# PF3D7_1248700 (Uncharacterized protein) in Plasmodium falciparum

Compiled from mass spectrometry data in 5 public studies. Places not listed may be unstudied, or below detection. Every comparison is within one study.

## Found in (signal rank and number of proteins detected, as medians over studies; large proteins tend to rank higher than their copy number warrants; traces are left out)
• cultured cells	#950 of 3800 (2 studies, 580 to 1300)
• asexual blood stage (Plasmodium falciparum with Homo sapiens)	#1300 of 5900 (1 study)
• gametocytes	#1100 of 4300 (1 study)
• cultured cells (Plasmodium falciparum with Homo sapiens)	#880 of 2500 (1 study)

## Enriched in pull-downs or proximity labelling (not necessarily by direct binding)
• PHD2-GFP pull-down vs control beads, in GFP-trap pull-downs from nuclear extract of mixed-stage asexual Plasmodium falciparum 3D7 parasites: 5.3x (n=4)
• BDP1-GFP pull-down vs control beads, in GFP-trap pull-downs from nuclear extract of mixed-stage asexual Plasmodium falciparum 3D7 parasites: 3.4x (n=4)
• PF3D7_0306100-GFP pull-down vs control beads, in GFP-trap pull-downs from nuclear extract of mixed-stage asexual Plasmodium falciparum 3D7 parasites: 7.5x (n=4)
• PF3D7_1225200-GFP pull-down vs control beads, in GFP-trap pull-downs from nuclear extract of mixed-stage asexual Plasmodium falciparum 3D7 parasites: 7.1x (n=4)
• PF3D7_1451200-GFP pull-down vs control beads, in GFP-trap pull-downs from nuclear extract of mixed-stage asexual Plasmodium falciparum 3D7 parasites: 3.3x (n=4)